spoT, Guanosine-3',5'-bis(Diphosphate) 3'-pyrophosphohydrolase, Pseudomonas putida

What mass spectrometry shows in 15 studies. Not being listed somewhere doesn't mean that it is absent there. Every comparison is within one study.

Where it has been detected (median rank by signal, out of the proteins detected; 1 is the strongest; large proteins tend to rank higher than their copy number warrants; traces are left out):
- cultured cells: rank 610 of 2000 (14 studies, middle half 530 to 740)

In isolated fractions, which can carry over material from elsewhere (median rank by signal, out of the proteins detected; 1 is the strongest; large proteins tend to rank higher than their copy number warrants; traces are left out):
- cultured cells, membranes: rank 540 of 2400 (1 study)

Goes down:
- Pseudomonas putida KT2440 isoprenol-producing CRISPRi strains; CRISPRi of PP_0813, PP_1769, PP_4189 vs control strain: 2.6-fold (n=3)